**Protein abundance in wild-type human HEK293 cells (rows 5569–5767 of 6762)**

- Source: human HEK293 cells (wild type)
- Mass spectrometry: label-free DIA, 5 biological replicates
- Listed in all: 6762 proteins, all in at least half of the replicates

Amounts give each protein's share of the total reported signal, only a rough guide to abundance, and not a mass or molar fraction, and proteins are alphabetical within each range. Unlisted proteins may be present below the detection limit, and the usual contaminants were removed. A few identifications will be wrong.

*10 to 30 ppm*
Gene	Description
ALAD	Delta-aminolevulinic acid dehydratase
ALKBH8	tRNA (carboxymethyluridine(34)-5-O)-methyltransferase ALKBH8
AMBRA1	Activating molecule in BECN1-regulated autophagy protein 1
ANKRD13A	Ankyrin repeat domain-containing protein 13A
APH1A	Gamma-secretase subunit APH-1A
ARFGEF2	Brefeldin A-inhibited guanine nucleotide-exchange protein 2
ARHGEF10	Rho guanine nucleotide exchange factor 10
ARHGEF11	Rho guanine nucleotide exchange factor 11
ARL15	ADP-ribosylation factor-like protein 15
ARMC10	Armadillo repeat-containing protein 10
ARNT	Aryl hydrocarbon receptor nuclear translocator
ASPM	Abnormal spindle-like microcephaly-associated protein
ATE1	Arginyl-tRNA--protein transferase 1
ATM	Serine-protein kinase ATM
ATP7A	Copper-transporting ATPase 1
AVL9	Late secretory pathway protein AVL9 homolog
BAHD1	Bromo adjacent homology domain-containing 1 protein
BANP	Protein BANP
BCDIN3D	RNA 5'-monophosphate methyltransferase
BOD1	Biorientation of chromosomes in cell division protein 1
BUB1	Mitotic checkpoint serine/threonine-protein kinase BUB1
C18orf21	UPF0711 protein C18orf21
C9orf40	Uncharacterized protein C9orf40
CAMK1D	Calcium/calmodulin-dependent protein kinase type 1D
CARNMT1	Carnosine N-methyltransferase
CASZ1	Zinc finger protein castor homolog 1
CBX6	Chromobox protein homolog 6
CCNC	Cyclin-C
CCNY	Cyclin-Y
CD58	Lymphocyte function-associated antigen 3
CDC26	Anaphase-promoting complex subunit CDC26
CDK16	Cyclin-dependent kinase 16
CDK19	Cyclin-dependent kinase 19
CDPF1	Cysteine-rich DPF motif domain-containing protein 1
CEP192	Centrosomal protein of 192 kDa
CHMP4C	Charged multivesicular body protein 4c
CHN1	N-chimaerin
COBLL1	Cordon-bleu protein-like 1
COQ9	Ubiquinone biosynthesis protein COQ9, mitochondrial
CREBBP	CREB-binding protein
CRMP1	Dihydropyrimidinase-related protein 1
CYB5R4	Cytochrome b5 reductase 4
DBI	Acyl-CoA-binding protein
DCBLD2	Discoidin, CUB and LCCL domain-containing protein 2
DHDDS	Dehydrodolichyl diphosphate synthase complex subunit DHDDS
DHRS11	Dehydrogenase/reductase SDR family member 11
DIRAS1	GTP-binding protein Di-Ras1
DMAC2	Distal membrane-arm assembly complex protein 2
DNA2	DNA replication ATP-dependent helicase/nuclease DNA2
DNAJC5	DnaJ homolog subfamily C member 5
DNMBP	Dynamin-binding protein
DNTTIP1	Deoxynucleotidyltransferase terminal-interacting protein 1
DONSON	Protein downstream neighbor of Son
EGFL7	Epidermal growth factor-like protein 7
ELAVL2	ELAV-like protein 2
ELOVL4	Very long chain fatty acid elongase 4
EPB41L5	Band 4.1-like protein 5
EPS8	Epidermal growth factor receptor kinase substrate 8
FAM107B	Protein FAM107B
FAM168A	Protein FAM168A
FAM221A	Protein FAM221A
FAM83B	Protein FAM83B
FAM83H	Protein FAM83H
FBRSL1	Fibrosin-1-like protein
FBXO11	F-box only protein 11
FNBP1L	Formin-binding protein 1-like
FREM2	FRAS1-related extracellular matrix protein 2
GARRE1	Granule associated Rac and RHOG effector protein 1
GDE1	Glycerophosphodiester phosphodiesterase 1
GFER	FAD-linked sulfhydryl oxidase ALR
GIT2	ARF GTPase-activating protein GIT2
GJA1	Gap junction alpha-1 protein
GOLT1B	Vesicle transport protein GOT1B
GTF2E2	Transcription initiation factor IIE subunit beta
GTF2H1	General transcription factor IIH subunit 1
HAUS2	HAUS augmin-like complex subunit 2
HDAC6	Protein deacetylase HDAC6
HOXA5	Homeobox protein Hox-A5
ICE1	Little elongation complex subunit 1
ICE2	Little elongation complex subunit 2
IFT140	Intraflagellar transport protein 140 homolog
IFT74	Intraflagellar transport protein 74 homolog
INO80C	INO80 complex subunit C
INTS6	Integrator complex subunit 6
IPO13	Importin-13
IRS2	Insulin receptor substrate 2
ITM2B	Integral membrane protein 2B
JADE1	Protein Jade-1
KCTD10	BTB/POZ domain-containing adapter for CUL3-mediated RhoA degradation protein 3
KDM4A	Lysine-specific demethylase 4A
KDM5B	Lysine-specific demethylase 5B
KIF3B	Kinesin-like protein KIF3B
KIF7	Kinesin-like protein KIF7
KLF12	Krueppel-like factor 12
KNL1	Outer kinetochore KNL1 complex subunit KNL1
L1RE1	LINE-1 retrotransposable element ORF1 protein
LDLR	Low-density lipoprotein receptor
LGALS8	Galectin-8
LRFN1	Leucine-rich repeat and fibronectin type III domain-containing protein 1
LRIF1	Ligand-dependent nuclear receptor-interacting factor 1
LRRC8E	Volume-regulated anion channel subunit LRRC8E
LSM11	U7 snRNA-associated Sm-like protein LSm11
LYSMD1	LysM and putative peptidoglycan-binding domain-containing protein 1
MAN1A2	Mannosyl-oligosaccharide 1,2-alpha-mannosidase IB
MAP2K6	Dual specificity mitogen-activated protein kinase kinase 6
MAP3K21	Mitogen-activated protein kinase kinase kinase 21
MAP3K4	Mitogen-activated protein kinase kinase kinase 4
MAP4K5	Mitogen-activated protein kinase kinase kinase kinase 5
MARCHF6	E3 ubiquitin-protein ligase MARCHF6
MASTL	Serine/threonine-protein kinase greatwall
MED19	Mediator of RNA polymerase II transcription subunit 19
METTL15	12S rRNA N(4)-cytidine methyltransferase METTL15
MGAT1	Alpha-1,3-mannosyl-glycoprotein 2-beta-N-acetylglucosaminyltransferase
MIB1	E3 ubiquitin-protein ligase MIB1
MID1IP1	Mid1-interacting protein 1
MORC4	MORC family CW-type zinc finger protein 4
MTRF1L	Peptide chain release factor 1-like, mitochondrial
NDUFAF8	NADH dehydrogenase [ubiquinone] 1 alpha subcomplex assembly factor 8
NEDD4	E3 ubiquitin-protein ligase NEDD4
NFAT5	Nuclear factor of activated T-cells 5
NFKB2	Nuclear factor NF-kappa-B p100 subunit
NFRKB	Nuclear factor related to kappa-B-binding protein
NUS1	Dehydrodolichyl diphosphate synthase complex subunit NUS1
OARD1	ADP-ribose glycohydrolase OARD1
OXSM	3-oxoacyl-[acyl-carrier-protein] synthase, mitochondrial
PASK	PAS domain-containing serine/threonine-protein kinase
PATZ1	POZ-, AT hook-, and zinc finger-containing protein 1
PCGF6	Polycomb group RING finger protein 6
PCSK6	Proprotein convertase subtilisin/kexin type 6
PDCD7	Programmed cell death protein 7
PDP1	[Pyruvate dehydrogenase [acetyl-transferring]]-phosphatase 1, mitochondrial
PECR	Peroxisomal trans-2-enoyl-CoA reductase
PEX6	Peroxisomal ATPase PEX6
PGS1	CDP-diacylglycerol--glycerol-3-phosphate 3-phosphatidyltransferase, mitochondrial
PIAS4	E3 SUMO-protein ligase PIAS4
PPP1R21	Protein phosphatase 1 regulatory subunit 21
PPTC7	Protein phosphatase PTC7 homolog
PRMT6	Protein arginine N-methyltransferase 6
PRR11	Proline-rich protein 11
PSEN2	Presenilin-2
PTTG1	Securin
PWWP2A	PWWP domain-containing protein 2A
PXN	Paxillin
RAB11FIP2	Rab11 family-interacting protein 2
RAB11FIP5	Rab11 family-interacting protein 5
RAB22A	Ras-related protein Rab-22A
RALGAPA1	Ral GTPase-activating protein subunit alpha-1
RBM23	Probable RNA-binding protein 23
RBM41	RNA-binding protein 41
RC3H2	Roquin-2
RECQL4	ATP-dependent DNA helicase Q4
RICTOR	Rapamycin-insensitive companion of mTOR
RNF123	E3 ubiquitin-protein ligase RNF123
RNFT1	E3 ubiquitin-protein ligase RNFT1
RPGR	X-linked retinitis pigmentosa GTPase regulator
RTN1	Reticulon-1
SESN2	Sestrin-2
SH3GL2	Endophilin-A1
SHPRH	E3 ubiquitin-protein ligase SHPRH
SIPA1L1	Signal-induced proliferation-associated 1-like protein 1
SLC12A7	Solute carrier family 12 member 7
SLC1A4	Neutral amino acid transporter A
SLC25A46	Mitochondrial outer membrane protein SLC25A46
SLC39A6	Zinc transporter ZIP6
SLC7A2	Cationic amino acid transporter 2
SLCO4A1	Solute carrier organic anion transporter family member 4A1
SNRNP48	U11/U12 small nuclear ribonucleoprotein 48 kDa protein
SNX19	Sorting nexin-19
SORBS1	Sorbin and SH3 domain-containing protein 1
SOWAHC	Ankyrin repeat domain-containing protein SOWAHC
SPAG7	Sperm-associated antigen 7
SRSF12	Serine/arginine-rich splicing factor 12
STK38	Serine/threonine-protein kinase 38
SYVN1	E3 ubiquitin-protein ligase synoviolin
TADA3	Transcriptional adapter 3
TBC1D10A	TBC1 domain family member 10A
TCTN3	Tectonic-3
TEDC1	Tubulin epsilon and delta complex protein 1
THAP10	THAP domain-containing protein 10
THAP12	52 kDa repressor of the inhibitor of the protein kinase
TM2D3	TM2 domain-containing protein 3
TMEM131	Transmembrane protein 131
TMEM245	Transmembrane protein 245
TP73	Tumor protein p73
TRIM41	E3 ubiquitin-protein ligase TRIM41
TRIQK	Triple QxxK/R motif-containing protein
TSEN54	tRNA-splicing endonuclease subunit Sen54
UBE2J1	Ubiquitin-conjugating enzyme E2 J1
UBE2J2	Ubiquitin-conjugating enzyme E2 J2
UBR1	E3 ubiquitin-protein ligase UBR1
UPRT	Uracil phosphoribosyltransferase homolog
USP3	Ubiquitin carboxyl-terminal hydrolase 3
WWP2	NEDD4-like E3 ubiquitin-protein ligase WWP2
YIF1A	Protein YIF1A
ZBTB18	Zinc finger and BTB domain-containing protein 18
ZC3H10	Zinc finger CCCH domain-containing protein 10
ZMIZ2	Zinc finger MIZ domain-containing protein 2
ZNF146	Zinc finger protein OZF
ZNF574	Zinc finger protein 574